# Rhodotorula toruloides RHTO_02219, Signal recognition particle binding protein [M7WK75]

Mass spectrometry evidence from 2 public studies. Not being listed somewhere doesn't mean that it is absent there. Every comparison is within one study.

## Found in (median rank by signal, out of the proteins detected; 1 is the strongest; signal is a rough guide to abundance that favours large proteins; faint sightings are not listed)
* cultured cells  rank 1800 of 3000 (2 studies, 1700 to 2000)

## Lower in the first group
* Rhodotorula toruloides cells grown on xylose in batch bioreactors | 120 h stationary phase vs 48 h exponential phase | 1.7-fold (n=3)
* Rhodotorula toruloides cells grown on xylose in batch bioreactors | 168 h late stationary phase vs 48 h exponential phase | 1.6-fold (n=3)